**Rhizobium favelukesii LPU83_0686 Alkyl hydroperoxide reductase AhpD**

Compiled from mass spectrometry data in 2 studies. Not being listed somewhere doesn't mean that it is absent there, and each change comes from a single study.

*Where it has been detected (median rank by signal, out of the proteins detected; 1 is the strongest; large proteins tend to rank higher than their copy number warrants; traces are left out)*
- cultured cells: #970 of 3300 (1 study)

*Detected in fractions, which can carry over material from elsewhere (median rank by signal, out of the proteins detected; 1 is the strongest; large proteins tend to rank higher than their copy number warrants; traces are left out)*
- cultured cells, cytosol: #240 of 1800 (1 study)

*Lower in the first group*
- acid stress (pH 4.6) vs neutral pH 7 — cytosolic protein fraction of Rhizobium favelukesii LPU83 cultures — 4.4x (n=3)